Macaca mulatta ARL8B (ADP-ribosylation factor-like protein 8B) [F7F1D7]

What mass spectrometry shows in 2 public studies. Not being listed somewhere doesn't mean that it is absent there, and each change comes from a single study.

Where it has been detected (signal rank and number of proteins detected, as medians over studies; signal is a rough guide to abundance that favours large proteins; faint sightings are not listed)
dorsolateral prefrontal cortex; #220 of 1100 (1 study)
pituitary gland; #760 of 7200 (1 study)
frontal pole; #820 of 6000 (1 study)
thyroid gland; #840 of 5000 (1 study)
superior temporal gyrus; #1100 of 6000 (1 study)
primary visual cortex; #530 of 1200 (1 study)
fallopian tube; #1200 of 6400 (1 study)
supramarginal gyrus; #1200 of 6200 (1 study)
entorhinal cortex; #560 of 1300 (1 study)
hippocampus; #1400 of 5800 (1 study)
hypothalamus; #1500 of 6100 (1 study)
uterus; #1400 of 4800 (1 study)
ileocecum; #1500 of 5300 (1 study)
lung; #1700 of 6200 (1 study)
adrenal gland; #1800 of 7100 (1 study)
thymus; #1900 of 6800 (1 study)
facial skin; #1400 of 3400 (1 study)
spleen; #2000 of 6400 (1 study)
skin of back; #1900 of 5300 (1 study)
pancreas; #1900 of 5300 (1 study)
carotid artery; #1800 of 4500 (1 study)
femoral vein; #1600 of 3300 (1 study)
skeletal muscle; #1200 of 2000 (1 study)
cecum; #2300 of 6500 (1 study)
heart; #1600 of 3300 (1 study)
ovary; #1900 of 4400 (1 study)
stomach; #2300 of 6600 (1 study)
duodenum; #2200 of 5900 (1 study)
femoral artery; #1800 of 3500 (1 study)
liver; #2300 of 4900 (1 study)
kidney; #3200 of 5900 (1 study)
aortic arch; #3200 of 4800 (1 study)